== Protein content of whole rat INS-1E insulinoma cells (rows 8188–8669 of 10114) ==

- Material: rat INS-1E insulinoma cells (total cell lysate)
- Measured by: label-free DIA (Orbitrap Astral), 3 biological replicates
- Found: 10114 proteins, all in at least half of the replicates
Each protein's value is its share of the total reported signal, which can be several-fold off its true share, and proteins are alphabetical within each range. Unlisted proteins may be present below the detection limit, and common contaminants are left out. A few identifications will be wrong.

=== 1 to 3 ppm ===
- 4933427D14Rikl – RIKEN cDNA 4933427D14 gene like
- Abca8 – ATP binding cassette subfamily A member 8
- Abhd5 – 1-acylglycerol-3-phosphate O-acyltransferase ABHD5
- Acad11 – Acyl-CoA dehydrogenase family member 11
- Ace – Angiotensin-converting enzyme
- Ace2 – Angiotensin-converting enzyme 2
- Actmap – Actin maturation protease
- Acvr1 – Activin receptor type-1
- Adap2 – Arf-GAP with dual PH domain-containing protein 2
- Adgrl2 – Adhesion G protein-coupled receptor L2
- Afg1l – AFG1-like ATPase
- Aggf1 – Angiogenic factor with G patch and FHA domains 1
- Aifm2 – Ferroptosis suppressor protein 1
- Airim – AFG2 interacting ribosome maturation factor
- Akirin2 – Akirin-2
- Akr1c3l1 – Aldo-keto reductase family 1 member C3-like 1
- Alpl – Alkaline phosphatase, tissue-nonspecific isozyme
- Amigo1 – Amphoterin-induced protein 1
- Ankrd16 – Ankyrin repeat domain-containing protein 16
- Anks6 – Ankyrin repeat and SAM domain-containing protein 6
- Apc2 – APC regulator of WNT signaling pathway 2
- Aqp11 – Aquaporin-11
- Arhgap19 – Rho GTPase-activating protein 19
- Arhgef37 – Rho guanine nucleotide exchange factor 37
- Arhgef39 – Rho guanine nucleotide exchange factor 39
- Arnt – Aryl hydrocarbon receptor nuclear translocator
- Arr3 – Arrestin-C
- Arv1 – Protein ARV
- Atn1 – Atrophin 1
- Atp11c – Phospholipid-transporting ATPase
- Atp7b – P-type Cu(+) transporter
- Axin1 – Axin-1
- B4galnt1 – Beta-1,4 N-acetylgalactosaminyltransferase 1
- B4galt2 – Beta-1,4-galactosyltransferase
- Bach1 – BTB domain and CNC homolog 1
- Bbs5 – Bardet-Biedl syndrome 5 protein homolog
- Bcl2l2 – Bcl-2-like protein 2
- Bcorl1 – BCL6 co-repressor-like 1
- Bin3 – Bridging integrator 3
- Birc2 – RING-type E3 ubiquitin transferase
- Birc5 – Baculoviral IAP repeat-containing protein 5
- Bmp3 – Bone morphogenetic protein 3
- Brca1 – Breast cancer type 1 susceptibility protein homolog
- Brinp2 – BMP/retinoic acid-inducible neural-specific protein 2
- Bspry – B box and SPRY domain-containing protein
- Btbd10 – BTB domain containing 10
- Btbd9 – BTB/POZ domain-containing protein 9
- Btd – Biotinidase
- C15h14orf93 – Similar to human chromosome 14 open reading frame 93
- C2cd2 – C2 calcium-dependent domain containing 2
- C2cd4b – C2 calcium-dependent domain containing 4B
- Cables1 – Cdk5 and Abl enzyme substrate 1
- Cables2 – Cdk5 and Abl enzyme substrate 2
- Cacna2d2 – Voltage-dependent calcium channel subunit alpha-2/delta-2
- Cacnb1 – Voltage-dependent L-type calcium channel subunit beta-1
- Cbll1 – E3 ubiquitin-protein ligase Hakai
- Cbln1 – Cerebellin-1
- Cby1 – Protein chibby homolog 1
- Ccne2 – Cyclin E2
- Ccnt2 – Cyclin T2
- Cdc26 – Anaphase-promoting complex subunit CDC26
- Cdkn2c – Cyclin-dependent kinase 4 inhibitor C
- Cecr2 – Chromatin remodeling regulator CECR2
- Cenpi – Centromere protein I
- Cenpk – Centromere protein K
- Cenpm – Centromere protein M
- Cenpn – Centromere protein N
- Cep57 – Centrosomal protein of 57 kDa
- Chic1 – Cysteine-rich hydrophobic domain 1
- Chst10 – Carbohydrate sulfotransferase 10
- Chst2 – Sulfotransferase
- Cir1 – Corepressor interacting with RBPJ 1
- Clic2 – Chloride intracellular channel protein 2
- Clk2 – dual-specificity kinase
- Cln6 – CLN6, transmembrane ER protein
- Cluap1 – Clusterin-associated protein 1
- Cnnm1 – Metal transporter
- Cntn3 – Contactin-3
- Col14a1 – Collagen alpha-1(XIV) chain
- Cox11 – Cytochrome c oxidase copper chaperone COX11
- Cpne8 – Copine-8
- Cradd – CASP2 and RIPK1 domain containing adaptor with death domain
- Creb3l2 – Cyclic AMP-responsive element-binding protein 3-like protein 2
- Crlf2 – Cytokine receptor-like factor 2
- Cryl1 – Lambda-crystallin homolog
- Ctso – Cathepsin O
- Cyp4f1 – Cytochrome P450 4F1
- Dclre1a – DNA cross-link repair 1A protein
- Ddx10 – ATP-dependent RNA helicase
- Dennd4b – DENN domain containing 4B
- Det1 – DET1 partner of COP1 E3 ubiquitin ligase
- Dnajc27 – DnaJ homolog subfamily C member 27
- Dync2i2 – Cytoplasmic dynein 2 intermediate chain 2
- E2f4 – E2F transcription factor 4
- Eaf1 – ELL associated factor 1
- Eif4e3 – Eukaryotic translation initiation factor 4E family member 3
- Elovl2 – Elongation of very long chain fatty acids protein 2
- ENSRNOG00000065506 – Uncharacterized protein
- Epha1 – Ephrin type-A receptor 1
- Epha2 – Ephrin type-A receptor 2
- Ephb3 – Ephrin type-B receptor 3
- Ephb6 – Ephrin type-B receptor 6
- Esco1 – Establishment of sister chromatid cohesion N-acetyltransferase 1
- Esco2 – Establishment of sister chromatid cohesion N-acetyltransferase 2
- Esrrg – Estrogen-related receptor gamma
- F13b – Coagulation factor XIII B chain
- Fam110a – Family with sequence similarity 110, member A
- Fam117a – Family with sequence similarity 117, member A
- Fam53c – Family with sequence similarity 53, member C
- Fancb – FA complementation group B
- Fancl – FA complementation group L
- Fastkd1 – FAST kinase domains 1
- Fbrs – Fibrosin
- Fbxl19 – F-box and leucine-rich repeat protein 19
- Fbxl21 – F-box and leucine-rich repeat protein 21
- Fbxo25 – F-box only protein 25
- Fbxw5 – F-box/WD repeat-containing protein 5
- Fbxw9 – F-box/WD repeat-containing protein 9
- Fgfr4 – Fibroblast growth factor receptor 4
- Fhod1 – Formin homology 2 domain containing 1
- Fktn – Ribitol-5-phosphate transferase
- Flrt2 – Leucine-rich repeat transmembrane protein FLRT2
- Foxc1 – Forkhead box C1
- Foxo6 – Forkhead box O6
- Fras1 – Extracellular matrix organizing protein FRAS1
- Galnt3 – Polypeptide N-acetylgalactosaminyltransferase
- Gas2l3 – Growth arrest-specific 2 like 3
- Gatc – Glutamyl-tRNA(Gln) amidotransferase subunit C, mitochondrial
- Gem – GTP-binding protein
- Gemin2 – Gem-associated protein 2
- Gfra1 – GDNF family receptor alpha-1
- Ggta1 – N-acetyllactosaminide alpha-1,3-galactosyltransferase
- Gng2 – Guanine nucleotide-binding protein subunit gamma
- Gpalpp1 – GPALPP motifs-containing protein 1
- Gprasp3 – G protein-coupled receptor associated sorting protein 3
- Gpsm2 – G-protein signaling modulator 2
- Gria2 – Glutamate receptor 2
- Grik3 – Glutamate receptor ionotropic, kainate 3
- Grik5 – Glutamate receptor ionotropic, kainate 5
- Grtp1 – ADP-ribosylhydrolase like 1
- Gsdmd – Gasdermin D
- Gtpbp2 – GTP binding protein 2
- Hapln3 – Hyaluronan and proteoglycan link protein 3
- Haus2 – HAUS augmin like complex subunit 2
- Hcn2 – Potassium/sodium hyperpolarization-activated cyclic nucleotide-gated channel 2
- Herpud2 – Homocysteine-responsive endoplasmic reticulum-resident ubiquitin-like domain member 2 protein
- Hivep2 – HIVEP zinc finger 2
- Hoxc9 – Homeobox protein
- Hpcal4 – Hippocalcin-like protein 4
- Hspg2 – Basement membrane-specific heparan sulfate proteoglycan core protein
- Idnk – Probable gluconokinase
- Ifitm2 – Interferon induced transmembrane protein 3
- Ifnar2 – Interferon alpha/beta receptor 2
- Ifrd1 – Interferon-related developmental regulator 1
- Ift20 – Intraflagellar transport 20
- Ift70a2 – Intraflagellar transport protein 70A2
- Igfbp5 – Insulin-like growth factor-binding protein 5
- Inip – SOSS complex subunit C
- Ino80b – INO80 complex subunit B
- Invs – Inversin
- Iqsec3 – IQ motif and SEC7 domain-containing protein 3
- Isoc2 – Isochorismatase domain-containing protein 2
- Itgb1bp1 – Integrin beta-1-binding protein 1
- Itm2a – Integral membrane protein 2
- Jam3 – Junctional adhesion molecule C
- Jcad – Junctional cadherin 5 associated
- Jmjd7 – Bifunctional peptidase and (3S)-lysyl hydroxylase JMJD7
- Josd2 – Josephin-1
- Jrkl – JRK-like
- Katnbl1 – Katanin regulatory subunit B1 like 1
- Kcna4 – Potassium voltage-gated channel subfamily A member 4
- Kcna6 – Potassium voltage-gated channel subfamily A member 6
- Kcnb1 – Potassium voltage-gated channel subfamily B member 1
- Kctd9 – BTB/POZ domain-containing protein KCTD9
- Kics2 – KICSTOR subunit 2
- Kif13a – Kinesin family member 13A
- Kirrel3 – Kirre like nephrin family adhesion molecule 3
- Klf13 – KLF transcription factor 13
- Klf16 – KLF transcription factor 16
- Kmt5b – Histone-lysine N-methyltransferase KMT5B
- Kxd1 – KxDL motif-containing protein 1
- Kyat3 – Kynurenine--oxoglutarate transaminase 3
- Lama5 – Laminin subunit alpha 5
- Lancl3 – LanC-like protein 3
- Laptm4a – Lysosomal-associated transmembrane protein 4A
- Larp1b – La ribonucleoprotein 1B
- Ldb3 – LIM domain binding 3
- Lingo1 – Leucine rich repeat and Ig domain containing 1
- Lingo3 – Leucine rich repeat and Ig domain containing 3
- Lmx1b – LIM homeobox transcription factor 1-beta
- LOC103690393 – Zinc finger protein 431-like
- Lrig1 – Leucine-rich repeats and immunoglobulin-like domains 1
- Lrrc49 – Leucine-rich repeat-containing protein 49
- Lrrn2 – Leucine rich repeat neuronal 2
- Lsm1 – U6 snRNA-associated Sm-like protein LSm1
- Lsm11 – U7 snRNA-associated Sm-like protein LSm11
- Lyset – Lysosomal enzyme trafficking factor
- Lzts1 – Leucine zipper putative tumor suppressor 1
- Lzts3 – Leucine zipper tumor suppressor family member 3
- Magee1 – Melanoma-associated antigen E1
- Manea – Glycoprotein endo-alpha-1,2-mannosidase
- Marcksl1 – MARCKS-related protein
- Mbtps2 – Membrane-bound transcription factor site-2 protease
- Mcl1 – Induced myeloid leukemia cell differentiation protein Mcl-1 homolog
- Mcm10 – Protein MCM10 homolog
- Med28 – Mediator of RNA polymerase II transcription subunit 28
- Med8 – Mediator of RNA polymerase II transcription subunit 8
- Megf9 – Multiple epidermal growth factor-like domains protein 9
- Mettl25 – Methyltransferase like 25
- Mettl4 – Methyltransferase 4, N6-adenosine
- Mex3c – Mex-3 RNA binding family member C
- Mfsd14b – Hippocampus abundant transcript-like protein 1
- Mfsd9 – Major facilitator superfamily domain containing 9
- Mical2 – [F-actin]-monooxygenase MICAL2
- Midn – Midnolin
- Mier3 – MIER family member 3
- Mis12 – Protein MIS12 homolog
- Mllt11 – Protein AF1q
- Mme – Neprilysin
- Mmp11 – Stromelysin-3
- Mocos – Molybdenum cofactor sulfurase
- Mpg – DNA-3-methyladenine glycosylase II
- Mtfp1 – Mitochondrial fission process protein 1
- Mtg2 – Mitochondrial ribosome-associated GTPase 2
- Mtrf1 – Mitochondrial translation release factor 1
- Mtrfr – Mitochondrial translation release factor in rescue
- Mtss2 – MTSS I-BAR domain containing 2
- Mxi1 – MAX interactor 1, dimerization protein
- Mynn – Myoneurin
- Myrip – Rab effector MyRIP
- N4bp1 – NEDD4-binding protein 1
- N4bp2 – NEDD4 binding protein 2
- Naa38 – N(alpha)-acetyltransferase 38, NatC auxiliary subunit
- Naf1 – H/ACA ribonucleoprotein complex non-core subunit NAF1
- Ncoa4 – Nuclear receptor coactivator 4
- Nde1 – Nuclear distribution protein nudE homolog 1
- Ndst2 – [heparan sulfate]-glucosamine N-sulfotransferase
- Ndufb2 – NADH dehydrogenase [ubiquinone] 1 beta subcomplex subunit 2, mitochondrial
- Nectin1 – Nectin-1
- Negr1 – Neuronal growth regulator 1
- Nek4 – non-specific serine/threonine protein kinase
- Nepn – Nephrocan
- Neurl1b – E3 ubiquitin-protein ligase NEURL1B
- Nfat5 – Nuclear factor of activated T-cells 5
- Nfia – Nuclear factor 1
- Nfkbia – NF-kappa-B inhibitor alpha
- Nfkbie – NF-kappa-B inhibitor epsilon
- Nhej1 – Non-homologous end-joining factor 1
- Nhsl1 – NHS-like 1
- Nmnat3 – Nicotinamide-nucleotide adenylyltransferase
- Nopchap1 – NOP protein chaperone 1
- Nova1 – NOVA alternative splicing regulator 1
- Nphp1 – Nephrocystin-1
- Ntn1 – Netrin-1
- Nyap1 – Neuronal tyrosine-phosphorylated phosphoinositide-3-kinase adaptor 1
- Obi1 – ORC ubiquitin ligase 1
- Olfm2 – Noelin-2
- Onecut2 – One cut homeobox 2
- Oprm1 – Mu-type opioid receptor
- Orc6 – Origin recognition complex, subunit 6
- Otud3 – OTU domain-containing protein 3
- Paat – ATPase PAAT
- Pask – non-specific serine/threonine protein kinase
- Pbx1 – Pre-B-cell leukemia transcription factor 1
- Pbx3 – PBX homeobox 3
- Pcdhb10 – Protocadherin beta 10
- Pcgf3 – Polycomb group ring finger 3
- Pcgf5 – Polycomb group RING finger protein 5
- Pdcd7 – Programmed cell death 7
- Pde3a – cGMP-inhibited 3',5'-cyclic phosphodiesterase 3A
- Pde8a – Phosphodiesterase
- Peak1 – Inactive tyrosine-protein kinase PEAK1
- Peli1 – E3 ubiquitin-protein ligase pellino homolog
- Pex10 – Peroxisome biogenesis factor 10
- Pex2 – Peroxisome biogenesis factor 2
- Pgk2 – Phosphoglycerate kinase
- Phactr2 – Phosphatase and actin regulator
- Phf13 – PHD finger protein 13
- Phf20 – PHD finger protein 20
- Phf21b – PHD finger protein 21B
- Phip – Pleckstrin homology domain interacting protein
- Pigb – Mannosyltransferase
- Pigh – Phosphatidylinositol glycan anchor biosynthesis, class H
- Pigl – N-acetylglucosaminyl-phosphatidylinositol de-N-acetylase
- Pik3c2b – Phosphatidylinositol-4-phosphate 3-kinase, catalytic subunit type 2 beta
- Pik3r3 – Phosphoinositide-3-kinase regulatory subunit 3
- Pkmyt1 – Membrane-associated tyrosine- and threonine-specific cdc2-inhibitory kinase
- Plekha3 – Pleckstrin homology domain containing A3
- Plekha8 – Pleckstrin homology domain-containing family A member 8
- Plin3 – Perilipin
- Plpp7 – Inactive phospholipid phosphatase 7
- Plxna3 – Plexin-A3
- Pnrc1 – Proline-rich nuclear receptor coactivator 1
- Podxl2 – Podocalyxin-like 2
- Polg – DNA polymerase subunit gamma-1
- Polr2f – DNA-directed RNA polymerases I, II, and III subunit RPABC2
- Polr3h – DNA-directed RNA polymerase subunit
- Pphln1-ps1 – Periphilin-1 C-terminal domain-containing protein
- Ppm1d – Protein phosphatase, Mg2+/Mn2+ dependent, 1D
- Pprc1 – PPARG related coactivator 1
- Prickle2 – Prickle-like protein 2
- Prkd2 – Serine/threonine-protein kinase D2
- Prr14 – Proline rich 14
- Prxl2c – Peroxiredoxin like 2C
- Pstpip2 – Proline-serine-threonine phosphatase-interacting protein 2
- Q7TPL1 – Ac1-163
- R3hcc1l – R3H domain and coiled-coil containing 1-like
- Rab33a – small monomeric GTPase
- Rad54l2 – RAD54 like 2
- Radil – Rap associating with DIL domain
- Ralgps1 – Ras-specific guanine nucleotide-releasing factor RalGPS1
- Rasal1 – RAS protein activator like 1
- Rassf7 – Ras association domain-containing protein 7
- Rbak – RB-associated KRAB zinc finger
- Rbm18 – Probable RNA-binding protein 18
- Rbms1 – RNA binding motif, single stranded interacting protein 1
- Rcan1 – Calcipressin-1
- Rex1bd – Required for excision 1-B domain containing
- Rfng – Beta-1,3-N-acetylglucosaminyltransferase
- Rfxap – Regulatory factor X-associated protein
- RGD1311745 – Similar to RIKEN cDNA 1110059G10
- Rhbdd1 – Rhomboid-related protein 4
- Rhobtb2 – Rho-related BTB domain containing 2
- Ric3 – RIC3 acetylcholine receptor chaperone
- Rimkla – N-acetylaspartylglutamate synthase
- Rlim – RING-type E3 ubiquitin transferase
- Rnaseh1 – Ribonuclease H1
- Rnaseh2c – Ribonuclease H2, subunit C
- Rnf126 – RING-type E3 ubiquitin transferase
- Rnf141 – RING finger protein 141
- Rnf146 – E3 ubiquitin-protein ligase RNF146
- Rnf168 – E3 ubiquitin-protein ligase RNF168
- Rnf6 – RING-type E3 ubiquitin transferase
- Rps6ka2 – Ribosomal protein S6 kinase
- Rsl1 – Regulator of sex limited protein 1
- Rsrp1 – Arginine/serine-rich protein 1
- Rtl6 – Retrotransposon Gag like 6
- Rusc1 – Farnesyl diphosphate synthase
- Rusc2 – RUN and SH3 domain containing 2
- Rwdd2b – RWD domain-containing protein
- Satb2 – DNA-binding protein SATB
- Saysd1 – SAYSVFN motif domain containing 1
- Sclt1 – Sodium channel and clathrin linker 1
- Scrt1 – Transcriptional repressor scratch 1
- Sdccag8 – SHH signaling and ciliogenesis regulator SDCCAG8
- Sdhaf2 – Succinate dehydrogenase assembly factor 2, mitochondrial
- Sel1l3 – SEL1L family member 3
- Sema3g – Semaphorin 3G
- Senp6 – Sentrin-specific protease 6
- Sgsh – N-sulfoglucosamine sulfohydrolase
- Sh2d3c – SH2 domain containing 3C
- Sh2d5 – SH2 domain containing 5
- Sh3d19 – SH3 domain containing 19
- Sh3pxd2b – SH3 and PX domains 2B
- Sharpin – Sharpin
- Shq1 – Protein SHQ1 homolog
- Six3 – SIX homeobox 3
- Slc10a7 – Sodium/bile acid cotransporter 7
- Slc16a11 – Monocarboxylate transporter 11
- Slc16a7 – Monocarboxylate transporter 2
- Slc17a5 – Sialin
- Slc25a21 – Mitochondrial 2-oxodicarboxylate carrier
- Slc25a28 – Solute carrier family 25 member 28
- Slc29a3 – Equilibrative nucleoside transporter 3
- Slc38a9 – Neutral amino acid transporter 9
- Slc39a9 – Zinc transporter ZIP9
- Slc45a1 – Proton-associated sugar transporter A
- Slc5a3 – Sodium/myo-inositol cotransporter
- Slf1 – SMC5-SMC6 complex localization factor 1
- Slx1b – Structure-specific endonuclease subunit SLX1
- Slx4ip – SLX4 interacting protein
- Snap23 – Synaptosomal-associated protein 23
- Snapc4 – snRNA-activating protein complex subunit 4
- Sncaip – Synuclein, alpha interacting protein
- Socs7 – Suppressor of cytokine signaling 7
- Sox13 – SRY-box transcription factor 13
- Spag5 – Sperm associated antigen 5
- Spata2 – Spermatogenesis-associated protein 2
- Spata2L – Spermatogenesis associated 2-like
- Srxn1 – Sulfiredoxin-1
- Ssc5d – Soluble scavenger receptor cysteine-rich domain-containing protein SSC5D
- St7 – Suppressor of tumorigenicity 7 protein
- Stk11ip – Serine/threonine-protein kinase 11-interacting protein
- Stk17b – Serine/threonine-protein kinase 17B
- Sult1d1 – Sulfotransferase 1 family member D1
- Swsap1 – SWIM-type zinc finger 7 associated protein 1
- Sybu – Syntabulin
- Sypl1 – Synaptophysin-like 1
- Syt2 – Synaptotagmin-2
- Szrd1 – SUZ RNA-binding domain-containing
- Taf10 – Transcription initiation factor TFIID subunit 10
- Taf11l1 – Transcription initiation factor TFIID subunit 11
- Tbc1d25 – TBC1 domain family, member 25
- Tdrp – Testis development-related protein
- Tecpr2 – Tectonin beta-propeller repeat containing 2
- Tedc1 – Tubulin epsilon and delta complex 1
- Tgfbr1 – TGF-beta receptor type-1
- Them4 – Acyl-coenzyme A thioesterase THEM4
- Thrb – Thyroid hormone receptor beta
- Timm10b – Mitochondrial import inner membrane translocase subunit Tim10 B
- Tlk1 – Tousled-like kinase 1
- Tmem128 – Transmembrane protein 128
- Tmem138 – Transmembrane protein 138
- Tmem143 – Transmembrane protein 143
- Tmem178a – Transmembrane protein 178A
- Tmem200a – Transmembrane protein 200A
- Tmem229a – Transmembrane protein 229A
- Tmem252 – Transmembrane protein 252
- Tnfrsf11b – Tumor necrosis factor receptor superfamily member 11B
- Tnip1 – TNFAIP3 interacting protein 1
- Tprn – Taperin
- Tram1l1 – Translocating chain-associated membrane protein
- Trdmt1 – tRNA (cytosine(38)-C(5))-methyltransferase
- Trerf1 – Transcriptional regulating factor 1
- Trim14 – Trim14 protein
- Trim39 – E3 ubiquitin-protein ligase TRIM39
- Trim62 – Tripartite motif-containing 62
- Trim66 – Tripartite motif-containing 66
- Trim67 – Tripartite motif-containing 67
- Trnau1ap – tRNA selenocysteine 1-associated protein 1
- Tsc22d1 – TSC22 domain family protein 1
- Ttc28 – Tetratricopeptide repeat protein 28
- Ttk – Ttk protein kinase
- Tubd1 – Tubulin delta chain
- Twsg1 – Twisted gastrulation BMP signaling modulator 1
- Txndc16 – Thioredoxin domain containing 16
- Txnl4b – Thioredoxin-like protein
- Txnrd3 – thioredoxin-disulfide reductase (NADPH)
- Ube2q2 – Ubiquitin conjugating enzyme E2 Q2
- Ubtd1 – Ubiquitin domain-containing protein 1
- Ubxn2a – UBX domain-containing protein 2A
- Ung – Uracil-DNA glycosylase
- Uqcc4 – Ubiquinol-cytochrome c reductase complex assembly factor 4
- Vcpkmt – Valosin containing protein lysine methyltransferase
- Vps9d1 – VPS9 domain containing 1
- Vstm2b – V-set and transmembrane domain containing 2B
- Wdr27 – PHD finger protein 10
- Wdr5b – WD repeat-containing protein 5B
- Whrn – Whirlin
- Wnt5a – Protein Wnt-5a
- Wrap53 – Telomerase Cajal body protein 1
- Wrap73 – WD repeat containing, antisense to TP73
- Wscd1 – Sialate:O-sulfotransferase 1
- Wtip – WT1 interacting protein
- Wwp2 – E3 ubiquitin-protein ligase
- Xk – XK-related protein
- Yju2b – Probable splicing factor YJU2B
- Zbed4 – Zinc finger, BED-type containing 4
- Zbtb7b – Zinc finger and BTB domain-containing protein 7B
- Zc3h8 – Zinc finger CCCH type containing 8
- Zc3hav1l – Zinc finger CCCH-type containing, antiviral 1 like
- Zcchc2 – Zinc finger CCHC domain-containing protein 2
- Zdhhc16 – Palmitoyltransferase
- Zdhhc8 – Palmitoyltransferase
- Zfp14 – ZFP14 zinc finger protein
- Zfp2 – Zinc finger protein 2
- Zfp236 – Zinc finger protein 236
- Zfp263 – Zinc finger protein 263
- Zfp280b – Zinc finger protein 280B
- Zfp282 – Zinc finger protein 282
- Zfp35 – Zinc finger protein 271
- Zfp496 – Zinc finger protein 496
- Zfp524 – Zinc finger protein 524
- Zfp579 – Zinc finger protein 579
- Zfp746 – Zinc finger protein 746
- Zfp748 – Zinc finger protein 748
- Zfp748-ps3 – Zinc finger protein 950 like 16
- Zfp780b – Zinc finger protein 780B
- Zfp808l2 – Zinc finger protein 808 like 2
- Zfp821 – Zinc finger protein 821
- Zfp868 – Similar to expressed sequence AI449175
- Zfp873 – Zinc finger protein 873
- Zfp939 – Zinc finger protein 939
- Zfr2 – Zinc finger RNA binding protein 2
- Zfyve26 – Zinc finger FYVE domain-containing protein 26
- Zmym5 – Zinc finger MYM-type containing 5
- Znf513 – Zinc finger protein 513
- Znf709l – Zinc finger protein 709 like
- Zranb3 – Zinc finger RANBP2-type containing 3
- Zrsr2 – Zinc finger (CCCH type), RNA binding motif and serine/arginine rich 2
- Zscan2 – Zinc finger and SCAN domain containing 2
- Zscan25 – Zinc finger and SCAN domain containing 25